## TG 15:0_16:1_18:1

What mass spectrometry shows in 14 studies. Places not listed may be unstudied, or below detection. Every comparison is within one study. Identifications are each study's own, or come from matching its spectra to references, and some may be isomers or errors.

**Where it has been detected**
left ventricle (Homo sapiens)	2 studies
ear skin (Mus musculus)	2 studies
blood serum (Mus musculus)	2 studies
Abram cells (Canis lupus familiaris)	1 study
Angus cells (Canis lupus familiaris)	1 study
Bliley cells (Canis lupus familiaris)	1 study
C2 cells (Canis lupus familiaris)	1 study
CML6M cells (Canis lupus familiaris)	1 study
CMT12 cells (Canis lupus familiaris)	1 study
CMT27 cells (Canis lupus familiaris)	1 study
D17 cells (Canis lupus familiaris)	1 study
Den-HSA cells (Canis lupus familiaris)	1 study
Gracie cells (Canis lupus familiaris)	1 study
HMPOS cells (Canis lupus familiaris)	1 study
Jones cells (Canis lupus familiaris)	1 study
Kinsey cells (Canis lupus familiaris)	1 study
Moresco cells (Canis lupus familiaris)	1 study
Nike cells (Canis lupus familiaris)	1 study
OSA8 cells (Canis lupus familiaris)	1 study
Tyler1 cells (Canis lupus familiaris)	1 study
Tyler2 cells (Canis lupus familiaris)	1 study
Yamane cells (Canis lupus familiaris)	1 study
skeletal muscle (Danio rerio)	1 study
head (Drosophila melanogaster)	1 study
HEK293 cells (Homo sapiens)	1 study
bone (Homo sapiens)	1 study
blood plasma (Homo sapiens)	1 study
Hep3B cells (Homo sapiens)	1 study
white adipose tissue (Homo sapiens)	1 study
pancreatic tumor cancer cells (Mus musculus)	1 study

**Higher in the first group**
blood plasma of adult human donors; diabetic kidney disease vs healthy control: 1.8-fold (n=15)
serum of adult male C57BL/6 mice; high-fat diet vs chow diet, both with plain water: 1.6-fold (n=11)

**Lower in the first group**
ear skin of mice at 10 weeks of age; Spade vs wild type at 10 weeks: 2.6-fold (n=3)

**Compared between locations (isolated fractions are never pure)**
white adipose tissue of healthy adult women; gluteal vs abdominal adipose tissue: 4.9-fold lower (n=5)